## Cavia porcellus PGK1 Phosphoglycerate kinase [A0A286XRU5]

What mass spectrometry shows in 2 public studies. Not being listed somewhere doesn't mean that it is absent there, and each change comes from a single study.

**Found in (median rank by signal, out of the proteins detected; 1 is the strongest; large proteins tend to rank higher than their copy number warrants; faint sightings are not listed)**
retina; no. 13 of 6600 (1 study)
choroid; no. 57 of 6700 (1 study)
sclera; no. 72 of 6100 (1 study)
cochlea; no. 51 of 1300 (1 study)